COBLL1 – Cordon-bleu protein-like 1 in Homo sapiens [Q53SF7] (entries 1 to 221 of 443)

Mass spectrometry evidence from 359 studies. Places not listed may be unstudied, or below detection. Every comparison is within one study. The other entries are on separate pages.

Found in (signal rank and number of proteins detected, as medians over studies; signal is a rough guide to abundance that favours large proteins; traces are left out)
• RC-K8 cells: rank 390 of 7800 (1 study)
• fibroblasts (Homo sapiens with Murine respirovirus): rank 560 of 7300 (1 study)
• iPSC-derived retinal pigment epithelium: rank 600 of 7600 (1 study)
• embryoid bodies: rank 540 of 4700 (1 study)
• placenta barrier model: rank 660 of 7000 (1 study)
• kidney tubulointerstitium: rank 690 of 6800 (1 study)
• cervical squamous cell carcinoma cells: rank 710 of 6300 (1 study)
• HFFF2 cells: rank 760 of 6700 (1 study)
• placental villi: rank 570 of 3200 (1 study)
• cultured breast cell line: rank 900 of 6900 (1 study)
• placental villi (Homo sapiens with Zika virus): rank 660 of 3200 (1 study)
• IGROV1 cells: rank 970 of 5200 (1 study)
• articular chondrocytes: rank 1200 of 7200 (1 study)
• kidney cortex: rank 960 of 4600 (2 studies, 860 to 1100)
• HFFF-TERT fibroblasts: rank 1200 of 6900 (2 studies, 560 to 1800)
• MD55A3 cells: rank 1300 of 7700 (1 study)
• prostate cancer organoids: rank 1200 of 7100 (1 study)
• BJ fibroblasts: rank 770 of 2500 (1 study)
• HFFF-TERT fibroblasts (Homo sapiens with Vaccinia virus): rank 1300 of 6900 (2 studies, 630 to 1900)
• bronchial epithelial cells (Homo sapiens with Severe acute respiratory syndrome-related coronavirus): rank 1200 of 5400 (1 study)
• cartilage chondrocytes: rank 900 of 3100 (1 study)
• bronchial epithelial cells (Homo sapiens with Severe acute respiratory syndrome coronavirus 2): rank 1200 of 5400 (1 study)
• HFFF-TERT fibroblasts (Homo sapiens with Human betaherpesvirus 5): rank 1400 of 7000 (2 studies, 1300 to 1500)
• exocrine pancreas: rank 1300 of 5800 (2 studies)
• mesangial cells: rank 1500 of 6800 (1 study)
• fibroblasts: rank 1600 of 7000 (2 studies, 580 to 2600)
• H226 cells: rank 1200 of 3100 (1 study)
• bronchial epithelial cells: rank 1400 of 4600 (2 studies, 1200 to 1600)
• pancreatic islets: rank 1500 of 5200 (2 studies, 980 to 2100)
• VCaP cells: rank 1700 of 6300 (2 studies, 1600 to 1800)
• esophagus: rank 1200 of 3400 (3 studies, 120 to 1800)
• HFFF-TERT fibroblasts (Homo sapiens with human cytomegalovirus): rank 1600 of 5800 (1 study)
• pheochromocytoma cells: rank 1300 of 3600 (1 study)
• A-498 cells: rank 1800 of 7400 (1 study)
• HaCaT cells: rank 1800 of 7100 (4 studies, 1100 to 3000)
• glioblastoma cells: rank 2000 of 8700 (2 studies, 1500 to 2500)
• Caco-2 cells (Homo sapiens with Severe acute respiratory syndrome coronavirus 2): rank 1600 of 5100 (2 studies, 610 to 2500)
• prostate tumor orthograft (Homo sapiens with Mus musculus): rank 1100 of 2700 (1 study)
• HaCaT cells (Homo sapiens with Human alphaherpesvirus 1): rank 1700 of 5800 (1 study)
• hepatocytes: rank 1300 of 3500 (7 studies, 1100 to 1900)
• VL-17A cells: rank 1800 of 6100 (1 study)
• adrenal gland: rank 1800 of 6300 (3 studies, 1500 to 2400)
• primary hepatocytes: rank 1700 of 5400 (2 studies, 1600 to 1700)
• kidney tubular epithelial cells: rank 2200 of 9200 (1 study)
• retinal pigment epithelium: rank 1900 of 7100 (1 study)
• pancreatic tumor: rank 2100 of 8200 (2 studies, 910 to 3300)
• femoral artery: rank 1400 of 3600 (1 study)
• liver: rank 1600 of 4800 (17 studies, middle half 1200 to 2300)
• cardiac fibroblasts: rank 1500 of 3900 (1 study)
• pancreas: rank 1400 of 3600 (6 studies, 1200 to 2100)
• ABC-1 cells: rank 1400 of 3300 (1 study)
• Hs 578T cells: rank 1800 of 5500 (1 study)
• head and neck squamous cell carcinoma tumor: rank 2300 of 9200 (1 study)
• adrenal medulla: rank 1200 of 2400 (1 study)
• lung: rank 1900 of 5800 (5 studies, 1500 to 4800)
• ovarian clear cell carcinoma cells: rank 1900 of 6100 (1 study)
• NCI-H1568 cells: rank 2200 of 7200 (1 study)
• subcutaneous adipose tissue: rank 1600 of 3900 (2 studies, 1400 to 1800)
• granulosa cells: rank 1900 of 5200 (2 studies, 1300 to 2500)
• HepG2 cells: rank 2100 of 6400 (18 studies, middle half 1700 to 2600)
• metastatic pancreatic ductal adenocarcinoma tumor: rank 2200 of 7000 (1 study)
• LNCaP AI cells: rank 2200 of 6700 (1 study)
• LNCaP cells: rank 2200 of 6100 (6 studies, 1300 to 2700)
• adipose tissue mast cells: rank 1500 of 3000 (1 study)
• exocrine pancreas parenchyma: rank 2200 of 5900 (1 study)
• placenta: rank 1300 of 2000 (2 studies, 810 to 1700)
• synovial membrane: rank 2400 of 7000 (1 study)
• liver spheroids: rank 2200 of 5900 (1 study)
• HPAC cells: rank 2300 of 6100 (1 study)
• HFFF2 cells (Homo sapiens with Human betaherpesvirus 5): rank 2400 of 6800 (1 study)
• RPTEC/TERT1 cells: rank 2000 of 4000 (1 study)
• umbilical vein endothelial cells: rank 2400 of 5900 (2 studies, 860 to 3900)
• skin organoid epidermis: rank 2600 of 7100 (1 study)
• Caki-2 cells: rank 1800 of 3300 (1 study)
• HCCLM3 cells: rank 2400 of 5800 (1 study)
• SW1710 cells: rank 1600 of 2500 (1 study)
• patient-derived tumoroids: rank 2500 of 6600 (1 study)
• skin-derived mast cells: rank 2000 of 4100 (1 study)
• kidney endothelial cells: rank 2900 of 8500 (1 study)
• coronary artery smooth muscle cells: rank 1900 of 3600 (2 studies, 1800 to 2000)
• kidney: rank 1800 of 3200 (7 studies, 650 to 2400)
• MCF10A cells: rank 2600 of 6800 (4 studies, 2300 to 4500)
• Hep3B2.1-7 cells: rank 2600 of 6600 (1 study)
• synovial fibroblasts: rank 2500 of 6000 (1 study)
• MEL202 R625G-DEG cells: rank 2900 of 7900 (1 study)
• epidermis: rank 1700 of 2600 (1 study)
• colon organoids: rank 2300 of 4800 (2 studies, 940 to 3600)
• skin mast cells: rank 1800 of 2900 (1 study)
• HAP1 cells: rank 2800 of 7200 (8 studies, middle half 2200 to 4000)
• trophoblast stem cells: rank 2500 of 5200 (2 studies, 1300 to 3600)
• esophageal epithelium: rank 1700 of 2500 (1 study)
• dermal fibroblasts: rank 2600 of 5700 (5 studies, 1600 to 5500)
• epidermis of skin equivalent: rank 2100 of 3700 (1 study)
• spleen: rank 2000 of 3200 (1 study)
• SK-MEL-28 cells: rank 3600 of 11000 (1 study)
• MM.1S cells: rank 2900 of 7000 (3 studies, 2700 to 3200)
• Huh7 cells (Homo sapiens with SARS coronavirus): rank 2800 of 6500 (1 study)
• embryonic stem cells: rank 3300 of 8900 (1 study)
• ARPE-19 cells: rank 3200 of 8300 (1 study)
• Ramos cells: rank 2400 of 4500 (3 studies, 1500 to 2500)
• heart left ventricle: rank 2900 of 6800 (2 studies, 2600 to 3300)
• bone marrow mesenchymal stromal cells: rank 2700 of 5800 (1 study)
• pancreatic neuroendocrine neoplasm: rank 3000 of 7000 (1 study)
• low-grade serous ovarian carcinoma cell lines: rank 2600 of 5500 (1 study)
• SK-BR-3 cells: rank 2700 of 5700 (2 studies, 1800 to 3600)
• fibroblasts (Homo sapiens with human cytomegalovirus): rank 2900 of 6600 (1 study)
• Huh7 cells (Homo sapiens with MERS coronavirus): rank 3000 of 6900 (1 study)
• HT-29 cells: rank 3500 of 9100 (3 studies, 3400 to 3900)
• HMC3 cells: rank 3300 of 8200 (1 study)
• skin: rank 2500 of 4500 (2 studies, 2200 to 2800)
• 1BR3-hTERT cells: rank 3200 of 7400 (1 study)
• proximal tubular epithelial cells: rank 3000 of 6400 (1 study)
• colon goblet cells: rank 3100 of 6800 (1 study)
• mammary epithelial and breast cancer cell lines: rank 2500 of 4300 (1 study)
• kidney tubules: rank 2700 of 5000 (1 study)
• Calu-3 cells (Homo sapiens with Severe acute respiratory syndrome coronavirus 2): rank 3300 of 7400 (3 studies, 2100 to 5100)
• bone marrow plasma cells: rank 2900 of 5900 (1 study)
• MCF7 cells: rank 3100 of 6600 (11 studies, middle half 2400 to 4300)
• 1321N1 cells: rank 4000 of 11000 (1 study)
• MDA-MB-468 cells: rank 3500 of 8200 (2 studies, 3200 to 3800)
• hepatocyte spheroids: rank 2400 of 3700 (1 study)
• choroid plexus organoids: rank 3100 of 6300 (1 study)
• LS180 cells: rank 4100 of 11000 (1 study)
• organotypic epidermis: rank 3200 of 6700 (1 study)
• HK-2 cells: rank 2700 of 4600 (2 studies, 2500 to 2800)
• NCI-H929 cells: rank 3600 of 8500 (1 study)
• Caco-2 cells: rank 3100 of 6000 (2 studies, 1900 to 4200)
• HEK293T cells: rank 3700 of 8500 (5 studies, 2100 to 6500)
• N/TERT-1 keratinocytes: rank 3300 of 6900 (1 study)
• lung endothelial cells: rank 3700 of 8500 (1 study)
• mesenchymal stem cells: rank 3500 of 7500 (1 study)
• Huh7 cells: rank 3700 of 7900 (6 studies, 2400 to 4800)
• intestinal organoid monolayers (Homo sapiens with microbial community): rank 3300 of 6300 (1 study)
• BT-20 cells: rank 3800 of 8100 (1 study)
• HUVEC: rank 3400 of 6500 (5 studies, 3000 to 5300)
• brain endothelial cells: rank 3900 of 8500 (1 study)
• Panc 10.05 cells: rank 3100 of 5500 (1 study)
• 22Rv1 cells: rank 3200 of 5800 (2 studies, 2500 to 3900)
• MCF7 and T47D cells: rank 3700 of 7400 (1 study)
• soleus muscle: rank 3300 of 5800 (1 study)
• cardiac endothelial cells: rank 3900 of 8400 (1 study)
• SW1990 cells: rank 3600 of 7000 (1 study)
• skin fibroblasts: rank 3300 of 5700 (3 studies, 1400 to 5200)
• right atrium: rank 3100 of 5200 (1 study)
• induced hepatocytes: rank 3300 of 5900 (1 study)
• NCI-H292 cells: rank 3400 of 6000 (1 study)
• transplanted colon organoids: rank 3600 of 6700 (1 study)
• left ventricle: rank 3600 of 6700 (2 studies, 3400 to 3800)
• T47D cells: rank 3100 of 4800 (3 studies, 1400 to 3900)
• aortic smooth muscle cells: rank 3200 of 5300 (1 study)
• liver metastasis: rank 3700 of 7000 (1 study)
• HFF-1 cells (Homo sapiens with Human betaherpesvirus 5): rank 3200 of 5100 (1 study)
• lung microvascular endothelial cells: rank 3000 of 4600 (1 study)
• BJ-5ta cells: rank 3600 of 6400 (1 study)
• prostate cancer cells: rank 4400 of 9600 (1 study)
• hTERT RPE-1 cells: rank 4000 of 7800 (2 studies, 3800 to 4300)
• mammary xenograft tumor (Homo sapiens with Mus musculus): rank 4100 of 8100 (1 study)
• pancreatic cancer cells: rank 3600 of 6300 (1 study)
• HFF-1 cells: rank 3900 of 7200 (2 studies, 3000 to 4700)
• A549 cells: rank 4100 of 8000 (3 studies, 3700 to 6600)
• JJN-3 cells: rank 4200 of 8400 (1 study)
• AC16 cells (Homo sapiens with Severe acute respiratory syndrome coronavirus 2): rank 3000 of 4400 (1 study)
• WM239A cells: rank 3900 of 7200 (1 study)
• pancreatic stroma: rank 3400 of 5300 (1 study)
• aortic endothelial cells: rank 4300 of 8600 (1 study)
• cancer cell lines: rank 3900 of 7300 (1 study)
• AsPC-1 cells: rank 3800 of 6700 (1 study)
• gastric cancer cell lines: rank 4000 of 7500 (1 study)
• breast tumor: rank 3300 of 4900 (1 study)
• craniopharyngioma: rank 3400 of 5300 (1 study)
• SET-2 cells: rank 3700 of 5900 (1 study)
• Flp-In T-REx 293 cells: rank 4300 of 8300 (1 study)
• RCC4 cells: rank 3800 of 6300 (1 study)
• fibroblasts (Homo sapiens with Human betaherpesvirus 5): rank 4000 of 6900 (1 study)
• A431 cells: rank 4300 of 8000 (2 studies, 3900 to 4700)
• liver endothelial cells: rank 4400 of 8400 (1 study)
• colorectal tumor: rank 4300 of 8000 (2 studies, 4100 to 4600)
• NCI-H660 cells: rank 4700 of 9500 (1 study)
• BT-549 cells: rank 3800 of 6100 (2 studies, 3100 to 4600)
• HCT116 cells: rank 4600 of 8700 (2 studies, 3700 to 5400)
• SNU-423 cells: rank 4000 of 6600 (1 study)
• cerebral organoids: rank 3800 of 6100 (1 study)
• A549 cells (Homo sapiens with Influenza A virus): rank 4600 of 8600 (1 study)
• HT-1080 cells: rank 4600 of 8500 (2 studies, 4400 to 4800)
• ovarian tumor: rank 4500 of 8100 (2 studies, 4100 to 4800)
• SNU-C5 cells (Homo sapiens with Escherichia coli): rank 4700 of 9100 (1 study)
• SNU-C5 cells: rank 4400 of 8000 (1 study)
• BT-474 cells: rank 3700 of 5600 (3 studies, 3000 to 5400)
• Merkel cell carcinoma xenograft tumor (Homo sapiens with Mus musculus): rank 5200 of 11000 (1 study)
• PC-3 cells: rank 4400 of 7600 (3 studies, 3200 to 6200)
• lentoid bodies: rank 4800 of 8700 (1 study)
• OECM-1 cells: rank 4200 of 6700 (1 study)
• iPSC-derived endothelial cells: rank 4300 of 6700 (1 study)
• CD34+ hematopoietic stem/progenitor cells: rank 4400 of 7000 (1 study)
• KM12 cells: rank 4300 of 6700 (1 study)
• U2OS cells: rank 4800 of 8300 (2 studies, 3400 to 6200)
• colorectal cancer organoids: rank 4200 of 6300 (2 studies, 3900 to 4500)
• Huh7 cells (Homo sapiens with Severe acute respiratory syndrome coronavirus 2): rank 4600 of 7600 (1 study)
• HEK293 cells: rank 4800 of 8200 (11 studies, middle half 3900 to 5100)
• TT cells: rank 4800 of 8100 (1 study)
• endothelial colony forming cells: rank 4900 of 8300 (1 study)
• SK-MEL-147 cells: rank 4800 of 8000 (1 study)
• DLD-1 cells: rank 5100 of 8900 (3 studies, 3500 to 5500)
• sperm: rank 4500 of 6800 (2 studies, 3300 to 5700)
• OV81.2 cells: rank 4600 of 7200 (1 study)
• JHOC-5 cells: rank 4600 of 6900 (2 studies, 3200 to 5900)
• thoracic aorta: rank 4600 of 6800 (1 study)
• lung tumor: rank 4600 of 6600 (3 studies, 2900 to 4600)
• H460 cells: rank 4600 of 6500 (1 study)
• iPSC-derived cardiomyocytes: rank 5300 of 8500 (2 studies, 3400 to 7100)
• blood outgrowth endothelial cells: rank 5300 of 8300 (1 study)
• NCI-H2030 cells: rank 5200 of 7900 (1 study)
• iPSC-derived astrocytes (Homo sapiens with JC polyomavirus): rank 5100 of 7600 (1 study)
• melanoma cells: rank 5100 of 7400 (1 study)
• cholangiocytes: rank 5200 of 7500 (1 study)
• LPS141 cells: rank 5700 of 8200 (1 study)
• foreskin fibroblasts: rank 6100 of 9000 (1 study)
• SW1463 cells: rank 6000 of 8600 (1 study)
• D283 Med cells: rank 6700 of 9600 (1 study)

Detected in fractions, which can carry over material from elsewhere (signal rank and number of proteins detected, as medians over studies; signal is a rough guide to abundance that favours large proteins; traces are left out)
• MDA-MB-231 cells, mitochondria: rank 93 of 2100 (1 study)
• T47D cells, mitochondria: rank 94 of 2100 (1 study)